# TRR14 (At4g10300) in Arabidopsis thaliana

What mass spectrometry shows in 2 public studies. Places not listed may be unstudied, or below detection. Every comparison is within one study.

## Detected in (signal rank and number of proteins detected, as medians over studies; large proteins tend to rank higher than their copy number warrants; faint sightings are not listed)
  seed: #2400 of 7800 (1 study)

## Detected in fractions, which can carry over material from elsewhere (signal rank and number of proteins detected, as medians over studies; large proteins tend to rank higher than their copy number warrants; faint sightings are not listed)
  leaf apoplast, apoplastic fluid (Arabidopsis thaliana with Albugo laibachii): #420 of 2000 (1 study)
  leaf apoplast, apoplastic fluid: #420 of 1800 (1 study)
  leaf apoplast, apoplastic fluid (Arabidopsis thaliana with Albugo candida): #490 of 2000 (1 study)